# Os09g0497700 protein (Os09g0497700), Oryza sativa

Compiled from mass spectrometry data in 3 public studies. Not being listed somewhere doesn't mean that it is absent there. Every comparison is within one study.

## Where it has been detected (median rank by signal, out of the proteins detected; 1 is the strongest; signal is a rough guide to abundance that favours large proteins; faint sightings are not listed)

• seed — rank 1500 of 6000 (1 study)
• leaf — rank 4600 of 7500 (3 studies, 2400 to 5100)

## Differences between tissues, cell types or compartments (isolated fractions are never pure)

• seed vs leaf, in Oryza sativa: 5.3× higher (n=3)